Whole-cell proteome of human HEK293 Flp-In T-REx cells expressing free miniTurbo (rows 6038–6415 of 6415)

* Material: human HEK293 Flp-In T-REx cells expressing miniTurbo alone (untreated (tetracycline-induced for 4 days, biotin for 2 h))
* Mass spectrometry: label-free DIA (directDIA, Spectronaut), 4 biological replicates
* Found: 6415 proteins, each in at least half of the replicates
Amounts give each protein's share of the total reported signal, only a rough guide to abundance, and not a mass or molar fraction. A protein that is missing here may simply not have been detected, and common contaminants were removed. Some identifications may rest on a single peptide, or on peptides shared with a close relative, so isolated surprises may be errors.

UBXN8: 19 ppm; C2CD2L: 19 ppm; CABIN1: 19 ppm; ATRN: 19 ppm; SCMH1: 19 ppm; ZNF217: 19 ppm; JAK1: 19 ppm; STAMBPL1: 19 ppm; NCOA2: 19 ppm; MLLT3: 18 ppm; RMI1: 18 ppm; CTSZ: 18 ppm; HMGA2: 18 ppm; BEND3: 18 ppm; RFX7: 18 ppm; MT1X: 18 ppm; ULK1: 18 ppm; YEATS2: 18 ppm; AHNAK2: 18 ppm; NSD1: 18 ppm; CNNM4: 18 ppm; PPP4R3B: 18 ppm; LIMCH1: 18 ppm; NAXD: 18 ppm; PDCD7: 18 ppm; GGNBP2: 18 ppm; LARP1B: 18 ppm; EVI5: 18 ppm.
AMOTL1: 18 ppm; FOXJ3: 18 ppm; PRDM10: 18 ppm; MRS2: 18 ppm; BRSK2: 18 ppm; CELSR2: 18 ppm; METTL26: 18 ppm; DNMT3A: 18 ppm; TRIOBP: 18 ppm; RIOK3: 18 ppm; EGFR: 18 ppm; LRR1: 17 ppm; GSDME: 17 ppm; BECN1: 17 ppm; MAP3K2: 17 ppm; CEP78: 17 ppm; PPP1R21: 17 ppm; PJA2: 17 ppm; APC: 17 ppm; TANC1: 17 ppm; HABP4: 17 ppm; ZNF503: 17 ppm; IP6K1: 17 ppm; ICE1: 17 ppm; CGN: 17 ppm; IFT172: 17 ppm; CCDC82: 17 ppm; TASOR2: 17 ppm.
CEBPB: 17 ppm; RBFA: 17 ppm; SLC38A10: 17 ppm; FUT11: 17 ppm; SLC2A13: 17 ppm; HMG20B: 17 ppm; MLX: 17 ppm; CDK13: 16 ppm; TRIT1: 16 ppm; SEMG1: 16 ppm; ICE2: 16 ppm; CRAT: 16 ppm; AMMECR1: 16 ppm; ZBTB11: 16 ppm; GPRIN3: 16 ppm; GCC1: 16 ppm; CSRP1: 16 ppm; CRYBG3: 16 ppm; KAT5: 16 ppm; EHD3: 16 ppm; CEP350: 16 ppm; AKAP11: 16 ppm; USP33: 16 ppm; EMSY: 16 ppm; CDT1: 16 ppm; PHC1: 16 ppm; CNNM2: 16 ppm; MTMR12: 16 ppm.
CCM2: 16 ppm; RIPK1: 16 ppm; RCHY1: 16 ppm; ZNF106: 16 ppm; DCDC2: 16 ppm; NMNAT1: 16 ppm; L3MBTL2: 16 ppm; RAB43: 16 ppm; CSPP1: 16 ppm; RLIM: 16 ppm; CPT1A: 16 ppm; USP32: 16 ppm; TEAD1: 16 ppm; CENPE: 16 ppm; EXOC6B: 15 ppm; BRIP1: 15 ppm; ZC3H8: 15 ppm; BUB1: 15 ppm; DOT1L: 15 ppm; TTF1: 15 ppm; BLTP3B: 15 ppm; RRAGD: 15 ppm; VMA22: 15 ppm; NFX1: 15 ppm; ZNF668: 15 ppm; ARB2A: 15 ppm; ERCC6: 15 ppm; PLEKHG3: 15 ppm.
GTF2H2C: 15 ppm; SLC12A6: 15 ppm; TTC3: 15 ppm; TMEM135: 15 ppm; ABCA3: 15 ppm; SMIM13: 15 ppm; SRR: 15 ppm; BARD1: 15 ppm; MAML1: 15 ppm; KIF15: 15 ppm; YAE1: 15 ppm; HLA-B: 15 ppm; SYNJ2: 15 ppm; EIF2AK1: 15 ppm; ING2: 15 ppm; MECP2: 15 ppm; RBM47: 14 ppm; PPIP5K1: 14 ppm; AMOT: 14 ppm; ZNF689: 14 ppm; PATJ: 14 ppm; ARHGEF18: 14 ppm; PTPN12: 14 ppm; MLLT6: 14 ppm; DIP2A: 14 ppm; HDAC4: 14 ppm; IGFBP2: 14 ppm; FIG4: 14 ppm.
PHAF1: 14 ppm; PRR5: 14 ppm; EPHB2: 14 ppm; USP54: 14 ppm; RHBDD2: 14 ppm; AFTPH: 14 ppm; ZNF316: 14 ppm; USP34: 14 ppm; LRCH3: 14 ppm; ANKRD11: 14 ppm; RC3H1: 14 ppm; ZNF184: 14 ppm; PIKFYVE: 14 ppm; CCDC18: 14 ppm; TBC1D25: 14 ppm; RPUSD4: 14 ppm; ZNF608: 14 ppm; C1orf21: 14 ppm; MTFMT: 13 ppm; HMGN3: 13 ppm; PTCD2: 13 ppm; ZBTB21: 13 ppm; MAPKAPK5: 13 ppm; NEURL4: 13 ppm; ZIC5: 13 ppm; GPRASP2: 13 ppm; AP5B1: 13 ppm; FAM171A1: 13 ppm.
WDR19: 13 ppm; KDM4B: 13 ppm; CNTNAP1: 13 ppm; TRPS1: 13 ppm; ATAD2: 13 ppm; HMGCR: 13 ppm; SPICE1: 13 ppm; PLEKHA7: 13 ppm; ZNF609: 13 ppm; TTC39A: 13 ppm; TNFRSF10D: 13 ppm; ZNF260: 13 ppm; ESRRA: 13 ppm; NFRKB: 13 ppm; GJA1: 13 ppm; TGS1: 13 ppm; PTPN18: 13 ppm; MGRN1: 13 ppm; RNF10: 13 ppm; GATA4: 13 ppm; ARHGAP12: 12 ppm; FAS: 12 ppm; PARVB: 12 ppm; CCDC186: 12 ppm; DEPDC7: 12 ppm; CAPN15: 12 ppm; SLC12A7: 12 ppm; R3HCC1L: 12 ppm.
SENP2: 12 ppm; ZNF148: 12 ppm; FMN2: 12 ppm; ZHX1: 12 ppm; FAM117B: 12 ppm; GUCY1B1: 12 ppm; BRCA1: 12 ppm; LAMA5: 12 ppm; PPP1R9A: 12 ppm; TEX30: 12 ppm; LDLR: 12 ppm; TCF20: 12 ppm; RFWD3: 12 ppm; PRKD3: 12 ppm; MTBP: 12 ppm; DVL3: 12 ppm; ALAS1: 12 ppm; MYO10: 12 ppm; ZNF829: 12 ppm; NR2C2: 12 ppm; FBXO28: 12 ppm; ZNF324: 11 ppm; PHLDB1: 11 ppm; HECW2: 11 ppm; GLI3: 11 ppm; ZNF516: 11 ppm; FOXF2: 11 ppm; WDR59: 11 ppm.
PHIP: 11 ppm; SVIL: 11 ppm; CCDC8: 11 ppm; TENT4B: 11 ppm; NHSL1: 11 ppm; RNF115: 11 ppm; BCL9: 11 ppm; RBL1: 11 ppm; PACS2: 11 ppm; PPDPF: 11 ppm; SECISBP2: 11 ppm; PDE3B: 11 ppm; KIF13A: 11 ppm; COL4A1: 11 ppm; MIGA1: 11 ppm; CPAP: 11 ppm; EID2: 11 ppm; KANSL3: 11 ppm; KIF16B: 11 ppm; H3C1: 11 ppm; SOWAHC: 10 ppm; CHDH: 10 ppm; RNF34: 10 ppm; NOS1AP: 10 ppm; MTCL2: 10 ppm; TYRO3: 10 ppm; RAD54L: 10 ppm; CCDC88C: 10 ppm.
SLC26A6: 10 ppm; KANK1: 10 ppm; NOL8: 9.9 ppm; ANKRD39: 9.9 ppm; TEX2: 9.9 ppm; MAP7D2: 9.9 ppm; CEP152: 9.8 ppm; ZNF770: 9.8 ppm; PHLDA3: 9.7 ppm; PWWP2A: 9.7 ppm; MIDN: 9.7 ppm; SDK2: 9.6 ppm; BRF1: 9.6 ppm; CCDC117: 9.4 ppm; PHF21A: 9.4 ppm; RFXAP: 9.3 ppm; KMT2C: 9.2 ppm; PIK3AP1: 9.2 ppm; TMCO6: 9 ppm; ATN1: 9 ppm; KCTD10: 8.9 ppm; SHQ1: 8.8 ppm; TNRC18: 8.7 ppm; TENM3: 8.6 ppm; SREBF2: 8.6 ppm; DNAAF2: 8.6 ppm; WDFY3: 8.5 ppm; PDSS2: 8.5 ppm.
EFR3A: 8.5 ppm; ALMS1: 8.5 ppm; PITX1: 8.5 ppm; TRAPPC14: 8.3 ppm; ZFYVE9: 8.3 ppm; TICRR: 8.2 ppm; PHF14: 8.1 ppm; IFT57: 8.1 ppm; PARP4: 8 ppm; YY1AP1: 8 ppm; NR3C2: 7.9 ppm; NKTR: 7.7 ppm; E2F7: 7.7 ppm; SOX4: 7.7 ppm; ZKSCAN4: 7.6 ppm; PDE5A: 7.6 ppm; BRCA2: 7.5 ppm; ZNF280C: 7.5 ppm; SIRPA: 7.5 ppm; MECOM: 7.4 ppm; DCLRE1A: 7.2 ppm; ZBTB24: 7.2 ppm; ZNF483: 7.2 ppm; RNF169: 7.1 ppm; TTC17: 7.1 ppm; SORBS1: 7.1 ppm; RAI1: 7 ppm; CCHCR1: 6.9 ppm.
FANCE: 6.9 ppm; USP46: 6.9 ppm; PUS3: 6.8 ppm; KIAA0586: 6.7 ppm; WNK2: 6.6 ppm; ZNF3: 6.6 ppm; AKAP5: 6.6 ppm; HMGN2: 6.5 ppm; H2AX: 6.5 ppm; ZFHX4: 6.5 ppm; FMNL2: 6.4 ppm; DMWD: 6.4 ppm; FBF1: 6.3 ppm; MED7: 6.3 ppm; SLC39A9: 6.3 ppm; C2CD3: 6.2 ppm; KANSL1: 6.2 ppm; MEIS1: 6.2 ppm; TACC2: 6.1 ppm; FOXP2: 6 ppm; BCAM: 5.8 ppm; SIPA1L2: 5.7 ppm; SAT1: 5.6 ppm; PCGF3: 5.5 ppm; BAHCC1: 5.4 ppm; ITGB5: 5.2 ppm; TRIM38: 5.2 ppm; MICAL2: 5.1 ppm.
ZFHX3: 5.1 ppm; SMARCD3: 4.9 ppm; THAP12: 4.8 ppm; PPP1R15B: 4.7 ppm; SPG11: 4.7 ppm; MAP4K3: 4.6 ppm; SETD5: 4.5 ppm; ZDHHC6: 4.4 ppm; IER5: 4.3 ppm; LRP2: 4.3 ppm; ARHGEF28: 4.2 ppm; CROCC: 4.1 ppm; ABTB3: 4.1 ppm; LRRC8D: 3.9 ppm; UBN1: 3.9 ppm; KIZ: 3.9 ppm; JARID2: 3.9 ppm; PRAG1: 3.7 ppm; RIPOR1: 3.6 ppm; CGNL1: 3.5 ppm; RWDD2A: 3.5 ppm; ORMDL1: 3.2 ppm; MYOM2: 2.9 ppm; ALKBH8: 2.9 ppm; MARCHF7: 2.9 ppm; NPRL3: 2.8 ppm; RLF: 2.8 ppm; ZNF292: 2.8 ppm.
SHROOM3: 2.7 ppm; CDKN1A: 2.5 ppm; RESF1: 2.3 ppm; SIPA1L1: 2.3 ppm; HIVEP1: 2.2 ppm; ZNF746: 2.1 ppm; PCSK1N: 2.1 ppm; KIF3C: 2 ppm; WTIP: 1.7 ppm; IFT88: 1.6 ppm; MEX3B: 1.3 ppm; R3HDM1: 1.2 ppm; MORC4: 1 ppm; ZGRF1: 0.17 ppm.